**CCR4-NOT transcription complex subunit 4 (Cnot4), Drosophila melanogaster**

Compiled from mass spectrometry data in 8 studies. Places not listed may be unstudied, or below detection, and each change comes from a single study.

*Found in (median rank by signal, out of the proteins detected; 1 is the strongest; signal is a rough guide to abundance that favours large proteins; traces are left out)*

  testis; no. 2100 of 5700 (1 study)
  prepupa; no. 2400 of 6900 (1 study)
  larva; no. 2600 of 5000 (1 study)
  S2R+ cells; no. 2400 of 4200 (1 study)

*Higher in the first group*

  P. entomophila infection (16 h) vs uninfected [dissected guts of adult female Drosophila melanogaster]: 1.7x (n=5)
  0 h RPF vs -4 h RPF [midguts of w1118 Drosophila melanogaster animals]: 1.6x (n=4)

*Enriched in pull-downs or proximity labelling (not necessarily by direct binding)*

  Hrp48-GFP pull-down vs GFP alone [anti-GFP pull-downs from ovaries of transgenic Drosophila melanogaster flies]: quantified only in Hrp48 (n=3)
  Nanos-GFP pull-down vs GFP alone [anti-GFP pull-downs from ovaries of transgenic Drosophila melanogaster flies]: quantified only in Nanos (n=3)
  Staufen-GFP pull-down vs GFP alone [anti-GFP pull-downs from ovaries of transgenic Drosophila melanogaster flies]: quantified only in Staufen (n=3)
  Vasa-GFP pull-down vs GFP alone [anti-GFP pull-downs from ovaries of transgenic Drosophila melanogaster flies]: quantified only in Vasa (n=3)
  UV crosslinked vs non-crosslinked [oligo-dT polyA+ RNA pull-downs from Drosophila S2 cells]: 23x (n=3)
  formaldehyde crosslinked vs non-crosslinked [oligo-dT polyA+ RNA pull-downs from Drosophila S2 cells]: 6.6x (n=3)
  MIM-Emerald pull-down vs yw control pull-down [anti-GFP pull-downs from salivary glands of third instar Drosophila melanogaster larvae]: 4.2x (n=4)